Escherichia coli biofilm metabolites at 0.15% versus 0.01% magnesium sulfate, positive mode

Escherichia coli biofilms were grown for 72 h in CFA medium with magnesium sulfate raised to 0.15% or left at 0.01% (w/v). Added Mg2+ is reported to reduce biofilm formation. Biofilm cell extracts were analysed by targeted positive-ion LC-MS/MS.

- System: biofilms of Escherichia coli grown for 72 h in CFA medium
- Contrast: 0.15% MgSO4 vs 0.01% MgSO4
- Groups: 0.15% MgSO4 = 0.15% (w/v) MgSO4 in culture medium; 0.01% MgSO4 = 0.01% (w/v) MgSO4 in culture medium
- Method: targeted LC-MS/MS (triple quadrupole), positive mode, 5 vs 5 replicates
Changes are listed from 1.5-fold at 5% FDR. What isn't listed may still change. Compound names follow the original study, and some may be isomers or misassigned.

Of 77 compounds compared, 12 were higher and 9 lower in “0.15% MgSO4” than in “0.01% MgSO4”.

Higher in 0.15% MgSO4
Glutathione disulfide: 20x, 5/5 agree; Glutathione: 7.6x, 5/5 agree; Stearic acid: 2.6x, 5/5 agree; Pyridoxal 5'-phosphate: 2.4x, 5/5 agree; Thiamine: 2.4x, 5/5 agree; Phosphoenolpyruvic acid: 2.2x, 5/5 agree; Citrulline: 1.9x, 5/5 agree; Glutamic acid: 1.7x, 5/5 agree.
3-Guanidinopropionic acid: 1.6x, 5/5 agree; Homocysteine: 1.6x, 5/5 agree; Agmatine: 1.6x, 5/5 agree; Carnitine: 1.5x, 5/5 agree.

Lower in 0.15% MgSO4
Adenosine: 18x, 5/5 agree; 2'-Deoxyadenosine: 18x, 5/5 agree; Inosine: 15x, 5/5 agree; Hypoxanthine: 5.2x, 5/5 agree; Adenine: 4.3x, 5/5 agree; Dephospho-CoA: 2.1x, 5/5 agree; dGMP: 2.1x, 5/5 agree; Cytidine: 2.1x, 5/5 agree.
Uracil: 1.7x, 5/5 agree.

Glutathione and especially its oxidized disulfide are much higher with added magnesium, along with the cofactors pyridoxal 5'-phosphate and thiamine. Purine salvage intermediates move the other way: adenosine, 2'-deoxyadenosine, inosine, hypoxanthine and adenine all fall several-fold, which fits a shift in nucleotide metabolism.